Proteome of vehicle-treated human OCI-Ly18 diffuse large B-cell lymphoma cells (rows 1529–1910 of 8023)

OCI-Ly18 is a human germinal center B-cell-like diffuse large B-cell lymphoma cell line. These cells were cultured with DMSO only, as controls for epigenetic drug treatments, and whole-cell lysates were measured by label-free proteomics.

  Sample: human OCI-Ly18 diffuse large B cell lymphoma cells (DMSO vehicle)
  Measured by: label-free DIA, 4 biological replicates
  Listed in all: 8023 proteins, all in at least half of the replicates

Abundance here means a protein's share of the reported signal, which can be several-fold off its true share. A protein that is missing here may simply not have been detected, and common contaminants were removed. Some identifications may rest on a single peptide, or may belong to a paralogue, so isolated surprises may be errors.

gene_name	description	abundance (ppm)	detected_in
CDC23	Cell division cycle protein 23 homolog	73	4/4
TMX2	Thioredoxin-related transmembrane protein 2	73	4/4
MTDH	Protein LYRIC	73	4/4
GFM1	Elongation factor G, mitochondrial	73	4/4
RRP1B	Ribosomal RNA processing protein 1 homolog B	73	4/4
CLIC4	Chloride intracellular channel protein 4	73	4/4
ALDH1B1	Aldehyde dehydrogenase X, mitochondrial	73	4/4
RAB6A	Ras-related protein Rab-6A	73	4/4
RPAP3	RNA polymerase II-associated protein 3	73	4/4
FAM114A2	Protein FAM114A2	73	4/4
METAP2	Methionine aminopeptidase 2	73	4/4
SUCLA2	Succinate--CoA ligase [ADP-forming] subunit beta, mitochondrial	73	4/4
ZNF777	Zinc finger protein 777	73	3/4
NUP188	Nucleoporin NUP188	73	4/4
DNAJC11	DnaJ homolog subfamily C member 11	72	4/4
NT5C2	Cytosolic purine 5'-nucleotidase	72	4/4
ATP2A3	Sarcoplasmic/endoplasmic reticulum calcium ATPase 3	72	4/4
VPS25	Vacuolar protein-sorting-associated protein 25	72	4/4
SMU1	WD40 repeat-containing protein SMU1	72	4/4
STAU1	Double-stranded RNA-binding protein Staufen homolog 1	72	4/4
PTRH2	Peptidyl-tRNA hydrolase 2, mitochondrial	72	4/4
UBXN1	UBX domain-containing protein 1	72	4/4
PPIH	Peptidyl-prolyl cis-trans isomerase H	72	4/4
UCHL5	Ubiquitin carboxyl-terminal hydrolase isozyme L5	72	4/4
SSR1	Translocon-associated protein subunit alpha	72	4/4
TMEM33	Transmembrane protein 33	72	4/4
ZC3H13	Zinc finger CCCH domain-containing protein 13	72	4/4
NUP214	Nuclear pore complex protein Nup214	72	4/4
MRPL47	Large ribosomal subunit protein uL29m	72	4/4
ABCB7	Iron-sulfur clusters transporter ABCB7, mitochondrial	72	4/4
TBC1D5	TBC1 domain family member 5	72	4/4
TCL1A	T-cell leukemia/lymphoma protein 1A	72	4/4
QNG1	Queuosine 5'-phosphate N-glycosylase/hydrolase	71	4/4
SCO2	Protein SCO2 homolog, mitochondrial	71	4/4
MTOR	Serine/threonine-protein kinase mTOR	71	4/4
STAT6	Signal transducer and activator of transcription 6	71	4/4
PELP1	Proline-, glutamic acid- and leucine-rich protein 1	71	4/4
MRPS25	Small ribosomal subunit protein mS25	71	4/4
GCLC	Glutamate--cysteine ligase catalytic subunit	71	4/4
TMEM205	Transmembrane protein 205	71	4/4
HARS2	Histidine--tRNA ligase, mitochondrial	71	4/4
WDR43	WD repeat-containing protein 43	71	4/4
TMED5	Transmembrane emp24 domain-containing protein 5	71	4/4
CWC15	Spliceosome-associated protein CWC15 homolog	71	4/4
C1QBP	Complement component 1 Q subcomponent-binding protein, mitochondrial	71	4/4
PRDX5	Peroxiredoxin-5, mitochondrial	71	4/4
GIT2	ARF GTPase-activating protein GIT2	71	4/4
KIF2A	Kinesin-like protein KIF2A	71	4/4
ACOT13	Acyl-coenzyme A thioesterase 13	71	4/4
PEX11B	Peroxisomal membrane protein 11B	71	4/4
CLSPN	Claspin	71	4/4
TSR1	Pre-rRNA-processing protein TSR1 homolog	71	4/4
RNPEP	Aminopeptidase B	71	4/4
FKBP15	FK506-binding protein 15	70	4/4
THYN1	Thymocyte nuclear protein 1	70	4/4
ABI1	Abl interactor 1	70	4/4
OCIAD1	OCIA domain-containing protein 1	70	4/4
ATP6V1G1	V-type proton ATPase subunit G 1	70	4/4
STX12	Syntaxin-12	70	4/4
CWC22	Pre-mRNA-splicing factor CWC22 homolog	70	4/4
ATXN10	Ataxin-10	70	4/4
MRPS33	Small ribosomal subunit protein mS33	70	4/4
AK3	GTP:AMP phosphotransferase AK3, mitochondrial	70	4/4
RFTN1	Raftlin	70	4/4
NIPSNAP3A	Protein NipSnap homolog 3A	70	4/4
CAPZA2	F-actin-capping protein subunit alpha-2	70	4/4
CD72	B-cell differentiation antigen CD72	70	4/4
PTP4A2	Protein tyrosine phosphatase type IVA 2	69	4/4
PUM3	Pumilio homolog 3	69	4/4
SCRIB	Protein scribble homolog	69	4/4
CDV3	Protein CDV3 homolog	69	4/4
DCAKD	Dephospho-CoA kinase domain-containing protein	69	4/4
SNX2	Sorting nexin-2	69	4/4
FAM50A	Protein FAM50A	69	4/4
RIF1	Telomere-associated protein RIF1	69	4/4
EXOSC6	Exosome complex component MTR3	69	4/4
EEF1E1	Eukaryotic translation elongation factor 1 epsilon-1	69	4/4
PHIP	PH-interacting protein	69	4/4
LRBA	Lipopolysaccharide-responsive and beige-like anchor protein	69	4/4
NOP10	H/ACA ribonucleoprotein complex subunit 3	69	4/4
DCTN2	Dynactin subunit 2	69	4/4
HMGN2	Non-histone chromosomal protein HMG-17	69	4/4
USP39	Ubiquitin carboxyl-terminal hydrolase 39	69	4/4
VPS4A	Vacuolar protein sorting-associated protein 4A	69	4/4
OGA	Protein O-GlcNAcase	69	4/4
ARHGEF18	Rho guanine nucleotide exchange factor 18	69	4/4
PPIL3	Peptidyl-prolyl cis-trans isomerase-like 3	69	4/4
PBK	Lymphokine-activated killer T-cell-originated protein kinase	68	4/4
RAB21	Ras-related protein Rab-21	68	4/4
BOLA2	BolA-like protein 2	68	4/4
NUP205	Nuclear pore complex protein Nup205	68	4/4
SLC1A5	Neutral amino acid transporter B(0)	68	4/4
PDS5A	Sister chromatid cohesion protein PDS5 homolog A	68	4/4
GNA13	Guanine nucleotide-binding protein subunit alpha-13	68	4/4
CPSF3	Cleavage and polyadenylation specificity factor subunit 3	68	4/4
GYG1	Glycogenin-1	68	4/4
CDKN2AIP	CDKN2A-interacting protein	68	4/4
ITPA	Inosine triphosphate pyrophosphatase	68	4/4
TKFC	Triokinase/FMN cyclase	68	4/4
ELF1	ETS-related transcription factor Elf-1	68	4/4
SNX5	Sorting nexin-5	68	4/4
POLR2C	DNA-directed RNA polymerase II subunit RPB3	68	4/4
CLDND1	Claudin domain-containing protein 1	68	4/4
SEC31A	Protein transport protein Sec31A	68	4/4
KIF2C	Kinesin-like protein KIF2C	68	4/4
ZWINT	Outer kinetochore KNL1 complex subunit ZWINT	68	4/4
NAMPT	Nicotinamide phosphoribosyltransferase	67	4/4
SPTLC1	Serine palmitoyltransferase 1	67	4/4
CUL4A	Cullin-4A	67	4/4
AGO3	Protein argonaute-3	67	4/4
TMED8	Protein TMED8	67	4/4
CYB5R3	NADH-cytochrome b5 reductase 3	67	4/4
SBDS	Ribosome maturation protein SBDS	67	4/4
RBM4	RNA-binding protein 4	67	4/4
LMCD1	LIM and cysteine-rich domains protein 1	67	4/4
IRF8	Interferon regulatory factor 8	67	4/4
SPN	Leukosialin	67	4/4
TPP1	Tripeptidyl-peptidase 1	67	4/4
ALOX5AP	Arachidonate 5-lipoxygenase-activating protein	67	4/4
MRPS9	Small ribosomal subunit protein uS9m	67	4/4
WRNIP1	ATPase WRNIP1	67	4/4
RFC3	Replication factor C subunit 3	67	4/4
BICD2	Protein bicaudal D homolog 2	67	4/4
RFC1	Replication factor C subunit 1	67	4/4
EIF3M	Eukaryotic translation initiation factor 3 subunit M	67	4/4
NDUFB4	NADH dehydrogenase [ubiquinone] 1 beta subcomplex subunit 4	66	4/4
GGH	Gamma-glutamyl hydrolase	66	4/4
ARFGAP2	ADP-ribosylation factor GTPase-activating protein 2	66	4/4
AP2S1	AP-2 complex subunit sigma	66	4/4
TMEM245	Transmembrane protein 245	66	4/4
CHERP	Calcium homeostasis endoplasmic reticulum protein	66	4/4
GTF3C3	General transcription factor 3C polypeptide 3	66	4/4
IMP4	U3 small nucleolar ribonucleoprotein protein IMP4	66	4/4
PPP6R3	Serine/threonine-protein phosphatase 6 regulatory subunit 3	66	4/4
ARHGEF7	Rho guanine nucleotide exchange factor 7	66	4/4
WDFY4	WD repeat- and FYVE domain-containing protein 4	66	4/4
SMNDC1	Survival of motor neuron-related-splicing factor 30	66	4/4
PCDH9	Protocadherin-9	66	4/4
DNAJC19	Mitochondrial import inner membrane translocase subunit TIM14	66	4/4
CCAR1	Cell division cycle and apoptosis regulator protein 1	66	4/4
RPRD1A	Regulation of nuclear pre-mRNA domain-containing protein 1A	66	4/4
SLC25A13	Electrogenic aspartate/glutamate antiporter SLC25A13, mitochondrial	66	4/4
BUD31	Protein BUD31 homolog	66	4/4
MAIP1	m-AAA protease-interacting protein 1, mitochondrial	65	4/4
PPP2R2A	Serine/threonine-protein phosphatase 2A 55 kDa regulatory subunit B alpha isoform	65	4/4
MRPS5	Small ribosomal subunit protein uS5m	65	4/4
RAP1GDS1	Rap1 GTPase-GDP dissociation stimulator 1	65	4/4
DNPH1	5-hydroxymethyl-dUMP N-hydrolase	65	4/4
MYG1	MYG1 exonuclease	65	4/4
GGCT	Gamma-glutamylcyclotransferase	65	4/4
HEATR1	HEAT repeat-containing protein 1	65	4/4
HMGXB3	HMG domain-containing protein 3	65	3/4
SPRYD4	SPRY domain-containing protein 4	65	4/4
MRPL20	Large ribosomal subunit protein bL20m	65	4/4
PTBP3	Polypyrimidine tract-binding protein 3	65	4/4
NDUFAF2	NADH dehydrogenase [ubiquinone] 1 alpha subcomplex assembly factor 2	65	4/4
CASP9	Caspase-9	65	3/4
UBE2V1	Ubiquitin-conjugating enzyme E2 variant 1	65	4/4
UBQLN4	Ubiquilin-4	65	4/4
TMOD2	Tropomodulin-2	65	4/4
UBAP2	Ubiquitin-associated protein 2	65	4/4
VPREB3	Pre-B lymphocyte protein 3	64	4/4
WDHD1	WD repeat and HMG-box DNA-binding protein 1	64	4/4
DDX47	Probable ATP-dependent RNA helicase DDX47	64	4/4
SYMPK	Symplekin	64	4/4
TSPAN3	Tetraspanin-3	64	4/4
BCCIP	BRCA2 and CDKN1A-interacting protein	64	4/4
THOC3	THO complex subunit 3	64	4/4
MRPL1	Large ribosomal subunit protein uL1m	64	4/4
RAB3GAP1	Rab3 GTPase-activating protein catalytic subunit	64	4/4
ABCF2	ATP-binding cassette sub-family F member 2	64	4/4
RDH11	Retinol dehydrogenase 11	64	4/4
GSTK1	Glutathione S-transferase kappa 1	64	4/4
NEMP1	Nuclear envelope integral membrane protein 1	64	4/4
CETN2	Centrin-2	64	4/4
BUD13	BUD13 homolog	64	4/4
RANBP3	Ran-binding protein 3	64	4/4
FAM120A	Constitutive coactivator of PPAR-gamma-like protein 1	64	4/4
SNX6	Sorting nexin-6	64	4/4
COPS5	COP9 signalosome complex subunit 5	64	4/4
FMNL1	Formin-like protein 1	64	4/4
HLA-DQA2	HLA class II histocompatibility antigen, DQ alpha 2 chain	64	4/4
CRYBG1	Beta/gamma crystallin domain-containing protein 1	64	4/4
MRPS11	Small ribosomal subunit protein uS11m	64	4/4
LYAR	Cell growth-regulating nucleolar protein	64	4/4
ALDH6A1	Methylmalonate-semialdehyde/malonate-semialdehyde dehydrogenase [acylating], mitochondrial	64	4/4
IDH3A	Isocitrate dehydrogenase [NAD] subunit alpha, mitochondrial	63	4/4
FASTKD2	FAST kinase domain-containing protein 2, mitochondrial	63	4/4
DCAF13	DDB1- and CUL4-associated factor 13	63	4/4
SERPINB1	Leukocyte elastase inhibitor	63	4/4
TRMT6	tRNA (adenine(58)-N(1))-methyltransferase non-catalytic subunit TRM6	63	4/4
SMAD2	Mothers against decapentaplegic homolog 2	63	4/4
ANAPC7	Anaphase-promoting complex subunit 7	63	4/4
PDCD6	Programmed cell death protein 6	63	4/4
DBT	Lipoamide acyltransferase component of branched-chain alpha-keto acid dehydrogenase complex, mitochondrial	63	4/4
NCOA5	Nuclear receptor coactivator 5	63	4/4
REEP5	Receptor expression-enhancing protein 5	63	4/4
LSM3	U6 snRNA-associated Sm-like protein LSm3	63	4/4
AQR	RNA helicase aquarius	63	4/4
LRRFIP1	Leucine-rich repeat flightless-interacting protein 1	63	4/4
TERF2	Telomeric repeat-binding factor 2	63	4/4
SNW1	SNW domain-containing protein 1	63	4/4
ARPC1A	Actin-related protein 2/3 complex subunit 1A	63	4/4
GATAD2B	Transcriptional repressor p66-beta	63	4/4
HIP1R	Huntingtin-interacting protein 1-related protein	63	4/4
SIGMAR1	Sigma non-opioid intracellular receptor 1	63	4/4
AARSD1	Alanyl-tRNA editing protein Aarsd1	63	4/4
ATP5ME	ATP synthase F(0) complex subunit e, mitochondrial	63	4/4
ZC3H14	Zinc finger CCCH domain-containing protein 14	63	4/4
MTPAP	Poly(A) RNA polymerase, mitochondrial	63	4/4
MCCC2	Methylcrotonoyl-CoA carboxylase beta chain, mitochondrial	63	4/4
FTSJ3	pre-rRNA 2'-O-ribose RNA methyltransferase FTSJ3	63	4/4
HECTD4	Probable E3 ubiquitin-protein ligase HECTD4	63	4/4
SNRPC	U1 small nuclear ribonucleoprotein C	62	4/4
PAIP2	Polyadenylate-binding protein-interacting protein 2	62	4/4
DDX28	Probable ATP-dependent RNA helicase DDX28	62	4/4
POLR1A	DNA-directed RNA polymerase I subunit RPA1	62	4/4
STK10	Serine/threonine-protein kinase 10	62	4/4
MAP1LC3B2/MAP1LC3B	Microtubule-associated protein 1 light chain 3 beta 2	62	4/4
LSS	Lanosterol synthase	62	4/4
STAT5B	Signal transducer and activator of transcription 5B	62	4/4
ARGLU1	Arginine and glutamate-rich protein 1	62	4/4
MRPS14	Small ribosomal subunit protein uS14m	62	4/4
MCMBP	Mini-chromosome maintenance complex-binding protein	62	4/4
TRIM22	E3 ubiquitin-protein ligase TRIM22	62	4/4
STX4	Syntaxin-4	62	4/4
SNX1	Sorting nexin-1	62	4/4
THOC1	THO complex subunit 1	62	4/4
NDUFC2	NADH dehydrogenase [ubiquinone] 1 subunit C2	62	4/4
MRPL14	Large ribosomal subunit protein uL14m	62	4/4
TIPRL	TIP41-like protein	62	4/4
HSPA4L	Heat shock 70 kDa protein 4L	62	4/4
GPM6A	Neuronal membrane glycoprotein M6-a	61	4/4
KLC1	Kinesin light chain 1	61	4/4
C8orf33	UPF0488 protein C8orf33	61	4/4
SEC13	Protein SEC13 homolog	61	4/4
SMARCC1	SWI/SNF complex subunit SMARCC1	61	4/4
CKMT1A	Creatine kinase U-type, mitochondrial	61	4/4
NDUFA4	Cytochrome c oxidase subunit NDUFA4	61	4/4
CSTF1	Cleavage stimulation factor subunit 1	61	4/4
LSM12	Protein LSM12	61	4/4
CD22	B-cell receptor CD22	61	4/4
SH3GLB1	Endophilin-B1	61	4/4
ALKBH5	RNA demethylase ALKBH5	61	4/4
STK24	Serine/threonine-protein kinase 24	61	4/4
ZC3H18	Zinc finger CCCH domain-containing protein 18	61	4/4
PASK	PAS domain-containing serine/threonine-protein kinase	61	4/4
THOC7	THO complex subunit 7	61	4/4
CLPP	ATP-dependent Clp protease proteolytic subunit, mitochondrial	61	4/4
GABARAP	Gamma-aminobutyric acid receptor-associated protein	61	4/4
METTL5	rRNA N(6)-adenosine-methyltransferase METTL5	61	4/4
SPCS2	Signal peptidase complex subunit 2	61	4/4
MLEC	Malectin	61	4/4
PBDC1	Protein PBDC1	61	4/4
MAP1B	Microtubule-associated protein 1B	61	4/4
TXNDC12	Thioredoxin domain-containing protein 12	60	4/4
POLR1C	DNA-directed RNA polymerases I and III subunit RPAC1	60	4/4
DSCC1	Sister chromatid cohesion protein DCC1	60	4/4
FIP1L1	Pre-mRNA 3'-end-processing factor FIP1	60	4/4
MFAP1	Microfibrillar-associated protein 1	60	4/4
RPS27L	Ribosomal protein eS27-like	60	4/4
UBE3A	Ubiquitin-protein ligase E3A	60	4/4
ADD2	Beta-adducin	60	4/4
MRPS31	Small ribosomal subunit protein mS31	60	4/4
MBD3	Methyl-CpG-binding domain protein 3	60	4/4
ERAP1	Endoplasmic reticulum aminopeptidase 1	60	4/4
GCSAM	Germinal center-associated signaling and motility protein	60	4/4
TJP2	Tight junction protein 2	60	4/4
NUP153	Nuclear pore complex protein Nup153	60	4/4
MSI2	RNA-binding protein Musashi homolog 2	60	4/4
GRIPAP1	GRIP1-associated protein 1	60	4/4
GTF3C1	General transcription factor 3C polypeptide 1	60	4/4
NSA2	Ribosome biogenesis protein NSA2 homolog	60	4/4
LIN7C	Protein lin-7 homolog C	60	4/4
OAT	Ornithine aminotransferase, mitochondrial	60	4/4
NUP58	Nucleoporin p58/p45	59	4/4
HBS1L	HBS1-like protein	59	4/4
HSPB1	Heat shock protein beta-1	59	4/4
RBM26	RNA-binding protein 26	59	4/4
PAN2	PAN2-PAN3 deadenylation complex catalytic subunit PAN2	59	4/4
IDI1	Isopentenyl-diphosphate Delta-isomerase 1	59	4/4
TERF2IP	Telomeric repeat-binding factor 2-interacting protein 1	59	4/4
ACADVL	Very long-chain specific acyl-CoA dehydrogenase, mitochondrial	59	4/4
TACO1	Translational activator of cytochrome c oxidase 1	59	4/4
TSNAX	Translin-associated protein X	59	4/4
SKIC3	Superkiller complex protein 3	59	4/4
NOC3L	Nucleolar complex protein 3 homolog	59	4/4
SMARCB1	SWI/SNF-related matrix-associated actin-dependent regulator of chromatin subfamily B member 1	59	4/4
RCN2	Reticulocalbin-2	59	4/4
YTHDF3	YTH domain-containing family protein 3	59	4/4
TAB1	TGF-beta-activated kinase 1 and MAP3K7-binding protein 1	59	4/4
ROCK1	Rho-associated protein kinase 1	59	4/4
EPG5	Ectopic P granules protein 5 homolog	59	4/4
RAB3GAP2	Rab3 GTPase-activating protein non-catalytic subunit	59	4/4
SEC23A	Protein transport protein Sec23A	58	4/4
HM13	Signal peptide peptidase	58	4/4
SCAF11	Protein SCAF11	58	4/4
UTP3	Something about silencing protein 10	58	4/4
CPNE2	Copine-2	58	4/4
MTA1	Metastasis-associated protein MTA1	58	4/4
HDHD3	Haloacid dehalogenase-like hydrolase domain-containing protein 3	58	4/4
HAUS6	HAUS augmin-like complex subunit 6	58	4/4
POLR2A	DNA-directed RNA polymerase II subunit RPB1	58	4/4
NDUFA8	NADH dehydrogenase [ubiquinone] 1 alpha subcomplex subunit 8	58	4/4
TXNDC9	Thioredoxin domain-containing protein 9	58	4/4
FADS2	Acyl-CoA 6-desaturase	58	4/4
FOXK1	Forkhead box protein K1	58	4/4
BCL7B	B-cell CLL/lymphoma 7 protein family member B	58	4/4
MRPS15	Small ribosomal subunit protein uS15m	58	4/4
NFYC	Nuclear transcription factor Y subunit gamma	58	4/4
ATP6AP1	V-type proton ATPase subunit S1	58	4/4
NFKBIE	NF-kappa-B inhibitor epsilon	58	4/4
C4A	Complement C4-A	58	4/4
RAB2A	Ras-related protein Rab-2A	58	4/4
DHX30	ATP-dependent RNA helicase DHX30	58	4/4
EPN1	Epsin-1	58	4/4
CKAP4	Cytoskeleton-associated protein 4	58	4/4
AK4	Adenylate kinase 4, mitochondrial	58	4/4
SDAD1	Protein SDA1 homolog	58	4/4
HSPBP1	Hsp70-binding protein 1	57	4/4
NDUFA9	NADH dehydrogenase [ubiquinone] 1 alpha subcomplex subunit 9, mitochondrial	57	4/4
POLR2F	DNA-directed RNA polymerases I, II, and III subunit RPABC2	57	4/4
OTUD6B	Deubiquitinase OTUD6B	57	4/4
CISD1	CDGSH iron-sulfur domain-containing protein 1	57	4/4
AURKB	Aurora kinase B	57	4/4
CUX1	Homeobox protein cut-like 1	57	4/4
RAP2B	Ras-related protein Rap-2b	57	4/4
UGGT1	UDP-glucose:glycoprotein glucosyltransferase 1	57	4/4
SYNJ2BP	Synaptojanin-2-binding protein	57	4/4
RBM12	RNA-binding protein 12	57	4/4
CENPF	Centromere protein F	57	4/4
DIP2B	Disco-interacting protein 2 homolog B	57	4/4
PRRC1	Protein PRRC1	57	4/4
PPAN	Suppressor of SWI4 1 homolog	57	4/4
EFHD2	EF-hand domain-containing protein D2	57	4/4
GPD2	Glycerol-3-phosphate dehydrogenase, mitochondrial	57	4/4
UBQLN2	Ubiquilin-2	57	4/4
DNM1L	Dynamin-1-like protein	57	4/4
VEZT	Vezatin	56	4/4
CHMP2A	Charged multivesicular body protein 2a	56	4/4
DDI2	Protein DDI1 homolog 2	56	4/4
AP3S1	AP-3 complex subunit sigma-1	56	4/4
CEBPZ	CCAAT/enhancer-binding protein zeta	56	4/4
NIPSNAP1	Protein NipSnap homolog 1	56	4/4
SCAMP2	Secretory carrier-associated membrane protein 2	56	4/4
SACM1L	Phosphatidylinositol-3-phosphatase SAC1	56	4/4
QKI	KH domain-containing RNA-binding protein QKI	56	4/4
BRCC3	Lys-63-specific deubiquitinase BRCC36	56	4/4
PHF6	PHD finger protein 6	56	4/4
TRIM33	E3 ubiquitin-protein ligase TRIM33	56	4/4
HLA-DQB1	HLA class II histocompatibility antigen, DQ beta 1 chain	56	4/4
M6PR	Cation-dependent mannose-6-phosphate receptor	56	4/4
EMG1	Ribosomal RNA small subunit methyltransferase NEP1	56	4/4
IGSF8	Immunoglobulin superfamily member 8	56	4/4
NSDHL	Sterol-4-alpha-carboxylate 3-dehydrogenase, decarboxylating	56	4/4
MPST	3-mercaptopyruvate sulfurtransferase	56	4/4
DR1	Protein Dr1	56	4/4
CDCA5	Sororin	56	4/4
PTCD3	Small ribosomal subunit protein mS39	56	4/4
SURF4	Surfeit locus protein 4	56	4/4
IRF3	Interferon regulatory factor 3	56	4/4
UAP1	UDP-N-acetylhexosamine pyrophosphorylase	56	4/4
C1D	Nuclear nucleic acid-binding protein C1D	56	4/4
BABAM1	BRISC and BRCA1-A complex member 1	55	4/4
ZMAT2	Zinc finger matrin-type protein 2	55	4/4
MPHOSPH10	U3 small nucleolar ribonucleoprotein protein MPP10	55	4/4
SEL1L	Protein sel-1 homolog 1	55	4/4
RAB2B	Ras-related protein Rab-2B	55	4/4
THG1L	Probable tRNA(His) guanylyltransferase	55	4/4
KIF4A	Chromosome-associated kinesin KIF4A	55	4/4
PNPO	Pyridoxine-5'-phosphate oxidase	55	4/4
GTF2F1	General transcription factor IIF subunit 1	55	4/4
KRI1	Protein KRI1 homolog	55	4/4
MRPL44	Large ribosomal subunit protein mL44	55	4/4
PICALM	Phosphatidylinositol-binding clathrin assembly protein	55	4/4
AP3B1	AP-3 complex subunit beta-1	55	4/4
STAMBP	STAM-binding protein	55	4/4
XRCC1	DNA repair protein XRCC1	55	4/4
PARN	Poly(A)-specific ribonuclease PARN	55	4/4
HIRIP3	HIRA-interacting protein 3	55	4/4
PLEKHA2	Pleckstrin homology domain-containing family A member 2	55	4/4
UBE2K	Ubiquitin-conjugating enzyme E2 K	55	4/4